**Sus scrofa Proteasome assembly chaperone 1 (BRWD1)**

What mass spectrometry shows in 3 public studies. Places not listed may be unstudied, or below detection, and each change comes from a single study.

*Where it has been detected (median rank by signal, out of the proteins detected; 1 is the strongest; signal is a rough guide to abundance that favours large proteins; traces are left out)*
  sperm; no. 870 of 1800 (1 study)
  jejunum; no. 1900 of 3500 (1 study)
  liver; no. 3400 of 5600 (1 study)